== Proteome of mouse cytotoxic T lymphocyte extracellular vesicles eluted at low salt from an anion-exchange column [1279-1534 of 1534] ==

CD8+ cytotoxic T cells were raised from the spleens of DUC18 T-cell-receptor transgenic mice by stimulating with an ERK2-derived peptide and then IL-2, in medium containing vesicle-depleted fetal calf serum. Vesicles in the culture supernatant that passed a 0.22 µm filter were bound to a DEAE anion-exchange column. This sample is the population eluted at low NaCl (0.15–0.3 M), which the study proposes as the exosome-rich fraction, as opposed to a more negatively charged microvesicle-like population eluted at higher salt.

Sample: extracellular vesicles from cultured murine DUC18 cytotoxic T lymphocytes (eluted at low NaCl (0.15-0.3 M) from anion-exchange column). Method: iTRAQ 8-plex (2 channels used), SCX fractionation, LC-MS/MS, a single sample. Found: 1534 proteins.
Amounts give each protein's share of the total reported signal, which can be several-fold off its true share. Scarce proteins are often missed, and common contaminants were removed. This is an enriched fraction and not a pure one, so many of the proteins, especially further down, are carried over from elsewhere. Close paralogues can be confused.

1279. Lrrc32 – Transforming growth factor beta activator LRRC32	18 ppm
1280. Ctdspl – CTD small phosphatase-like protein	18 ppm
1281. Gbp5 – Guanylate-binding protein 5	18 ppm
1282. Pkn2 – Serine/threonine-protein kinase N2	18 ppm
1283. Rsl1d1 – Ribosomal L1 domain-containing protein 1	18 ppm
1284. Slc38a2 – Sodium-coupled neutral amino acid symporter 2	18 ppm
1285. Rnf166 – E3 ubiquitin-protein ligase RNF166	18 ppm
1286. Arl6ip1 – ADP-ribosylation factor-like protein 6-interacting protein 1	18 ppm
1287. Drg2 – Developmentally-regulated GTP-binding protein 2	18 ppm
1288. Rpl37a – Large ribosomal subunit protein eL43	17 ppm
1289. Stx8 – Syntaxin-8	17 ppm
1290. Cycs – Cytochrome c, somatic	17 ppm
1291. Gimap8 – GTPase IMAP family member 8	17 ppm
1292. Rap2a – Ras-related protein Rap-2a	17 ppm
1293. Unc13d – Protein unc-13 homolog D	17 ppm
1294. Actbl2 – Beta-actin-like protein 2	17 ppm
1295. Zfand2b – AN1-type zinc finger protein 2B	17 ppm
1296. Macroh2a2 – Core histone macro-H2A.2	17 ppm
1297. Gdi1 – Rab GDP dissociation inhibitor alpha	17 ppm
1298. Ppp1r7 – Protein phosphatase 1 regulatory subunit 7	17 ppm
1299. Rbm39 – RNA-binding protein 39	16 ppm
1300. Crkl – Crk-like protein	16 ppm
1301. Bcap29 – B-cell receptor-associated protein 29	16 ppm
1302. Actr1a – Alpha-centractin	16 ppm
1303. Ptpre – Receptor-type tyrosine-protein phosphatase epsilon	16 ppm
1304. Abcf1 – ATP-binding cassette sub-family F member 1	16 ppm
1305. Nubp2 – Cytosolic Fe-S cluster assembly factor NUBP2	16 ppm
1306. Rcsd1 – CapZ-interacting protein	16 ppm
1307. Rab22a – Ras-related protein Rab-22A	16 ppm
1308. Fubp1 – Far upstream element-binding protein 1	16 ppm
1309. Lman1 – Protein ERGIC-53	16 ppm
1310. Rpl22l1 – Ribosomal protein eL22-like 1	16 ppm
1311. Tardbp – TAR DNA-binding protein 43	16 ppm
1312. Ccar2 – Cell cycle and apoptosis regulator protein 2	16 ppm
1313. Eif5b – Eukaryotic translation initiation factor 5B	16 ppm
1314. Rbm45 – RNA-binding protein 45	16 ppm
1315. Larp1 – La-related protein 1	15 ppm
1316. Lpl – Lipoprotein lipase	15 ppm
1317. Lap3 – Cytosol aminopeptidase	15 ppm
1318. Ptma – Prothymosin alpha	15 ppm
1319. Hnrnpul1 – Heterogeneous nuclear ribonucleoprotein U-like protein 1	15 ppm
1320. Nid1 – Nidogen-1	15 ppm
1321. Ahcyl2 – Putative adenosylhomocysteinase 3	15 ppm
1322. Pik3r1 – Phosphatidylinositol 3-kinase regulatory subunit alpha	15 ppm
1323. Vamp7 – Vesicle-associated membrane protein 7	15 ppm
1324. Gpc1 – Glypican-1	15 ppm
1325. Eif2b4 – Translation initiation factor eIF2B subunit delta	15 ppm
1326. Pygb – Glycogen phosphorylase, brain form	15 ppm
1327. Asrgl1 – Isoaspartyl peptidase/L-asparaginase	15 ppm
1328. Ada – Adenosine deaminase	15 ppm
1329. Dek – Protein DEK	15 ppm
1330. Ints1 – Integrator complex subunit 1	15 ppm
1331. Uchl3 – Ubiquitin carboxyl-terminal hydrolase isozyme L3	14 ppm
1332. Eif4g2 – Eukaryotic translation initiation factor 4 gamma 2	14 ppm
1333. Pklr – Pyruvate kinase PKLR	14 ppm
1334. Stub1 – E3 ubiquitin-protein ligase CHIP	14 ppm
1335. Sart3 – Spliceosome associated factor 3, U4/U6 recycling protein	14 ppm
1336. Ap2m1 – AP-2 complex subunit mu	14 ppm
1337. Prmt1 – Protein arginine N-methyltransferase 1	14 ppm
1338. Rel – Proto-oncogene c-Rel	14 ppm
1339. Rad50 – DNA repair protein RAD50	14 ppm
1340. Ctnna1 – Catenin alpha-1	14 ppm
1341. Xpnpep1 – Xaa-Pro aminopeptidase 1	14 ppm
1342. Ddx20 – Probable ATP-dependent RNA helicase DDX20	14 ppm
1343. Rpa2 – Replication protein A 32 kDa subunit	14 ppm
1344. Mical1 – [F-actin]-monooxygenase MICAL1	14 ppm
1345. Msra – Mitochondrial peptide methionine sulfoxide reductase	14 ppm
1346. Kif11 – Kinesin-like protein KIF11	14 ppm
1347. Adss2 – Adenylosuccinate synthetase isozyme 2	14 ppm
1348. Pura – Transcriptional activator protein Pur-alpha	14 ppm
1349. Parvb – Beta-parvin	14 ppm
1350. Twf1 – Twinfilin-1	14 ppm
1351. Dnajc2 – DnaJ homolog subfamily C member 2	13 ppm
1352. Thbs2 – Thrombospondin-2	13 ppm
1353. Tubb6 – Tubulin beta-6 chain	13 ppm
1354. Atp8b2 – Phospholipid-transporting ATPase ID	13 ppm
1355. Pdcd5 – Programmed cell death protein 5	13 ppm
1356. Thoc5 – THO complex subunit 5 homolog	13 ppm
1357. Txk – Tyrosine-protein kinase TXK	13 ppm
1358. Usp47 – Ubiquitin carboxyl-terminal hydrolase 47	13 ppm
1359. Itgb7 – Integrin beta-7	13 ppm
1360. Ext1 – Exostosin-1	13 ppm
1361. Trim23 – E3 ubiquitin-protein ligase TRIM23	13 ppm
1362. Psd4 – PH and SEC7 domain-containing protein 4	12 ppm
1363. Aldh16a1 – Aldehyde dehydrogenase family 16 member A1	12 ppm
1364. Xab2 – Pre-mRNA-splicing factor SYF1	12 ppm
1365. Srrm2 – Serine/arginine repetitive matrix protein 2	12 ppm
1366. Hectd1 – E3 ubiquitin-protein ligase HECTD1	12 ppm
1367. Acap1 – Arf-GAP with coiled-coil, ANK repeat and PH domain-containing protein 1	12 ppm
1368. Ppib – Peptidyl-prolyl cis-trans isomerase B	12 ppm
1369. Baz1b – Tyrosine-protein kinase BAZ1B	12 ppm
1370. Plpbp – Pyridoxal phosphate homeostasis protein	12 ppm
1371. Tigit – T-cell immunoreceptor with Ig and ITIM domains	12 ppm
1372. Milr1 – Allergin-1	12 ppm
1373. Phactr4 – Phosphatase and actin regulator 4	12 ppm
1374. Myo18a – Unconventional myosin-XVIIIa	12 ppm
1375. Hip1r – Huntingtin-interacting protein 1-related protein	12 ppm
1376. Usp39 – Ubiquitin carboxyl-terminal hydrolase 39	11 ppm
1377. Pdap1 – 28 kDa heat- and acid-stable phosphoprotein	11 ppm
1378. Prpf6 – Pre-mRNA-processing factor 6	11 ppm
1379. Cp – Ceruloplasmin	11 ppm
1380. Relt – Tumor necrosis factor receptor superfamily member 19L	11 ppm
1381. Rhoq – Rho-related GTP-binding protein RhoQ	11 ppm
1382. Cd72 – B-cell differentiation antigen CD72	11 ppm
1383. Eif2a – Eukaryotic translation initiation factor 2A	11 ppm
1384. Picalm – Phosphatidylinositol-binding clathrin assembly protein	11 ppm
1385. Luc7l3 – Luc7-like protein 3	11 ppm
1386. Huwe1 – E3 ubiquitin-protein ligase HUWE1	11 ppm
1387. Bpnt2 – Golgi-resident adenosine 3',5'-bisphosphate 3'-phosphatase	11 ppm
1388. Arrb1 – Beta-arrestin-1	11 ppm
1389. Kpna2 – Importin subunit alpha-1	10 ppm
1390. Mgat1 – Alpha-1,3-mannosyl-glycoprotein 2-beta-N-acetylglucosaminyltransferase	10 ppm
1391. Mov10 – Putative helicase MOV-10	10 ppm
1392. Ddt – D-dopachrome decarboxylase	10 ppm
1393. Wwp1 – NEDD4-like E3 ubiquitin-protein ligase WWP1	10 ppm
1394. Sf3b6 – Splicing factor 3B subunit 6	10 ppm
1395. Psmb10 – Proteasome subunit beta type-10	10 ppm
1396. Sec22b – Vesicle-trafficking protein SEC22b	10 ppm
1397. Stat4 – Signal transducer and activator of transcription 4	9.9 ppm
1398. Acat1 – Acetyl-CoA acetyltransferase, mitochondrial	9.8 ppm
1399. Pld3 – 5'-3' exonuclease PLD3	9.8 ppm
1400. Gpc6 – Glypican-6	9.8 ppm
1401. F2r – Proteinase-activated receptor 1	9.7 ppm
1402. Atxn2l – Ataxin-2-like protein	9.7 ppm
1403. Etf1 – Eukaryotic peptide chain release factor subunit 1	9.7 ppm
1404. Stx12 – Syntaxin-12	9.7 ppm
1405. Set – Protein SET	9.7 ppm
1406. Abcb6 – ATP-binding cassette sub-family B member 6	9.6 ppm
1407. Raly – RNA-binding protein Raly	9.6 ppm
1408. Tbca – Tubulin-specific chaperone A	9.5 ppm
1409. Eif4a3 – Eukaryotic initiation factor 4A-III	9.5 ppm
1410. Arl3 – ADP-ribosylation factor-like protein 3	9.5 ppm
1411. Apeh – Acylamino-acid-releasing enzyme	9.4 ppm
1412. Ccm2 – Cerebral cavernous malformations protein 2 homolog	9.1 ppm
1413. Rgs3 – Regulator of G-protein signaling 3	9.1 ppm
1414. Bud31 – Protein BUD31 homolog	8.9 ppm
1415. Tprn – Taperin	8.9 ppm
1416. Api5 – Apoptosis inhibitor 5	8.8 ppm
1417. Marcksl1 – MARCKS-related protein	8.8 ppm
1418. Gamt – Guanidinoacetate N-methyltransferase	8.7 ppm
1419. Dnajb6 – DnaJ homolog subfamily B member 6	8.5 ppm
1420. Cdh17 – Cadherin-17	8.4 ppm
1421. Bop1 – Ribosome biogenesis protein BOP1	8.4 ppm
1422. Rangap1 – Ran GTPase-activating protein 1	8.3 ppm
1423. Urod – Uroporphyrinogen decarboxylase	8.3 ppm
1424. Shc1 – SHC-transforming protein 1	8.3 ppm
1425. Pds5a – Sister chromatid cohesion protein PDS5 homolog A	8.3 ppm
1426. RTRAF – RNA transcription, translation and transport factor protein	8.1 ppm
1427. Ehbp1l1 – EH domain-binding protein 1-like protein 1	8 ppm
1428. Fus – RNA-binding protein FUS	7.9 ppm
1429. Gngt2 – Guanine nucleotide-binding protein G(I)/G(S)/G(O) subunit gamma-T2	7.9 ppm
1430. Tm9sf4 – Transmembrane 9 superfamily member 4	7.9 ppm
1431. Mettl26 – Methyltransferase-like 26	7.9 ppm
1432. Stambp – STAM-binding protein	7.8 ppm
1433. Usp25 – Ubiquitin carboxyl-terminal hydrolase 25	7.7 ppm
1434. Snx1 – Sorting nexin-1	7.6 ppm
1435. Eif3m – Eukaryotic translation initiation factor 3 subunit M	7.6 ppm
1436. Got2 – Aspartate aminotransferase, mitochondrial	7.5 ppm
1437. Helz2 – 3'-5' exoribonuclease HELZ2	7.5 ppm
1438. Rfc3 – Replication factor C subunit 3	7.4 ppm
1439. Cab39l – Calcium-binding protein 39-like	7.4 ppm
1440. Itk – Tyrosine-protein kinase ITK/TSK	7.3 ppm
1441. Stk38l – Serine/threonine-protein kinase 38-like	7.2 ppm
1442. Dcps – m7GpppX diphosphatase	7.2 ppm
1443. Clec11a – C-type lectin domain family 11 member A	7.1 ppm
1444. Ripk3 – Receptor-interacting serine/threonine-protein kinase 3	6.9 ppm
1445. Prps1 – Ribose-phosphate pyrophosphokinase 1	6.9 ppm
1446. Dhx36 – ATP-dependent DNA/RNA helicase DHX36	6.7 ppm
1447. Cluh – Clustered mitochondria protein homolog	6.6 ppm
1448. Pkp4 – Plakophilin-4	6.5 ppm
1449. Ttc7b – Tetratricopeptide repeat protein 7B	6.5 ppm
1450. Taok2 – Serine/threonine-protein kinase TAO2	6.3 ppm
1451. Suz12 – Polycomb protein Suz12	6.3 ppm
1452. Spred2 – Sprouty-related, EVH1 domain-containing protein 2	6.3 ppm
1453. Nsfl1c – NSFL1 cofactor p47	6.3 ppm
1454. Smad2 – Mothers against decapentaplegic homolog 2	6.3 ppm
1455. Cdk4 – Cyclin-dependent kinase 4	6.2 ppm
1456. Bcap31 – B-cell receptor-associated protein 31	6.2 ppm
1457. Fh – Fumarate hydratase, mitochondrial	6.2 ppm
1458. Eeig1 – Early estrogen-induced gene 1 protein	5.9 ppm
1459. Tspan4 – Tetraspanin-4	5.9 ppm
1460. Osbp – Oxysterol-binding protein 1	5.8 ppm
1461. Nmt1 – Glycylpeptide N-tetradecanoyltransferase 1	5.8 ppm
1462. Zmpste24 – CAAX prenyl protease 1 homolog	5.8 ppm
1463. Ifi44 – Interferon-induced protein 44	5.8 ppm
1464. Golim4 – Golgi integral membrane protein 4	5.7 ppm
1465. Septin6 – Septin-6	5.7 ppm
1466. Slc7a6 – Y+L amino acid transporter 2	5.6 ppm
1467. Las1l – Ribosomal biogenesis protein LAS1L	5.4 ppm
1468. Mre11 – Double-strand break repair protein MRE11	5.3 ppm
1469. Acin1 – Apoptotic chromatin condensation inducer in the nucleus	5.3 ppm
1470. Cdk17 – Cyclin-dependent kinase 17	5.1 ppm
1471. Orm1 – Alpha-1-acid glycoprotein 1	5.1 ppm
1472. Thoc2 – THO complex subunit 2	4.9 ppm
1473. Bcr – Breakpoint cluster region protein	4.8 ppm
1474. Pgk2 – Phosphoglycerate kinase 2	4.7 ppm
1475. Ap1b1 – AP-1 complex subunit beta-1	4.6 ppm
1476. Carmil2 – Capping protein, Arp2/3 and myosin-I linker protein 2	4.5 ppm
1477. Cwc22 – Pre-mRNA-splicing factor CWC22 homolog	4.5 ppm
1478. Ripor1 – Rho family-interacting cell polarization regulator 1	4.5 ppm
1479. Clic5 – Chloride intracellular channel protein 5	4.5 ppm
1480. Xrn2 – 5'-3' exoribonuclease 2	4.5 ppm
1481. Pip4k2b – Phosphatidylinositol 5-phosphate 4-kinase type-2 beta	4.3 ppm
1482. Selenbp1 – Methanethiol oxidase	4.3 ppm
1483. Anp32a – Acidic leucine-rich nuclear phosphoprotein 32 family member A	4.3 ppm
1484. Golph3 – Golgi phosphoprotein 3	4.1 ppm
1485. Afdn – Afadin	4.1 ppm
1486. Hspa1l – Heat shock 70 kDa protein 1-like	4.1 ppm
1487. Tomm34 – Mitochondrial import receptor subunit TOM34	4 ppm
1488. Pak6 – Serine/threonine-protein kinase PAK 6	4 ppm
1489. Ckb – Creatine kinase B-type	4 ppm
1490. Cdk9 – Cyclin-dependent kinase 9	3.9 ppm
1491. Glod4 – Glyoxalase domain-containing protein 4	3.9 ppm
1492. Polr2h – DNA-directed RNA polymerases I, II, and III subunit RPABC3	3.8 ppm
1493. Runx3 – Runt-related transcription factor 3	3.8 ppm
1494. Lrrc57 – Leucine-rich repeat-containing protein 57	3.8 ppm
1495. Tnfrsf10b – Tumor necrosis factor receptor superfamily member 10B	3.7 ppm
1496. Myo10 – Unconventional myosin-X	3.7 ppm
1497. Raver1 – Ribonucleoprotein PTB-binding 1	3.7 ppm
1498. Casp8 – Caspase-8	3.5 ppm
1499. Ppp6r1 – Serine/threonine-protein phosphatase 6 regulatory subunit 1	3.3 ppm
1500. Cbl – E3 ubiquitin-protein ligase CBL	3.2 ppm
1501. Ppic – Peptidyl-prolyl cis-trans isomerase C	3.2 ppm
1502. Mboat7 – Membrane-bound acylglycerophosphatidylinositol O-acyltransferase MBOAT7	3 ppm
1503. Sytl2 – Synaptotagmin-like protein 2	3 ppm
1504. Nme1 – Nucleoside diphosphate kinase A	2.9 ppm
1505. Eml4 – Echinoderm microtubule-associated protein-like 4	2.8 ppm
1506. Atp1a2 – Sodium/potassium-transporting ATPase subunit alpha-2	2.8 ppm
1507. Pak4 – Serine/threonine-protein kinase PAK 4	2.7 ppm
1508. Ap2a2 – AP-2 complex subunit alpha-2	2.7 ppm
1509. Rnf149 – E3 ubiquitin-protein ligase RNF149	2.5 ppm
1510. Dcaf13 – DDB1- and CUL4-associated factor 13	2.5 ppm
1511. Abca7 – ATP-binding cassette sub-family A member 7	2.5 ppm
1512. Ncapd2 – Condensin complex subunit 1	2.4 ppm
1513. Hspd1 – 60 kDa heat shock protein, mitochondrial	2.4 ppm
1514. Pycard – Apoptosis-associated speck-like protein containing a CARD	2.1 ppm
1515. Fgr – Tyrosine-protein kinase Fgr	1.9 ppm
1516. Wdr46 – WD repeat-containing protein 46	1.8 ppm
1517. Ppp2cb – Serine/threonine-protein phosphatase 2A catalytic subunit beta isoform	1.7 ppm
1518. Alad – Delta-aminolevulinic acid dehydratase	1.7 ppm
1519. Ppil1 – Peptidyl-prolyl cis-trans isomerase-like 1	1.5 ppm
1520. Ranbp3 – Ran-binding protein 3	1.5 ppm
1521. Lin7c – Protein lin-7 homolog C	1.4 ppm
1522. Drg1 – Developmentally-regulated GTP-binding protein 1	1.3 ppm
1523. Psma2 – Proteasome subunit alpha type-2	1.3 ppm
1524. Rps6ka3 – Ribosomal protein S6 kinase alpha-3	1.3 ppm
1525. Camk2b – Calcium/calmodulin-dependent protein kinase type II subunit beta	1.2 ppm
1526. Fmr1 – Fragile X messenger ribonucleoprotein 1	1.1 ppm
1527. Ybx3 – Y-box-binding protein 3	0.76 ppm
1528. H2bc1 – Histone H2B type 1-A	0.64 ppm
1529. Luc7l – Putative RNA-binding protein Luc7-like 1	0.58 ppm
1530. Rnf130 – E3 ubiquitin-protein ligase RNF130	0.56 ppm
1531. Gsk3b – Glycogen synthase kinase-3 beta	0.56 ppm
1532. Cdk6 – Cyclin-dependent kinase 6	0.5 ppm
1533. Rnf213 – E3 ubiquitin-protein ligase RNF213	0.45 ppm
1534. Cpne2 – Copine-2	0.4 ppm